## bus-5 NAD(P)-bd_dom domain-containing protein in Caenorhabditis elegans

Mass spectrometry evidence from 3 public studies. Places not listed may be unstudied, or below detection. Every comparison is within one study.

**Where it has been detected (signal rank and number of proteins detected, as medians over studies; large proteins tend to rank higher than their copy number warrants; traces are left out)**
whole organism; rank 2600 of 5300 (1 study)
whole animal; rank 3500 of 5200 (2 studies, 3000 to 4000)

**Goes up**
whole Caenorhabditis elegans worms | ufd-3 mutant vs wild type | 1.6× (n=3)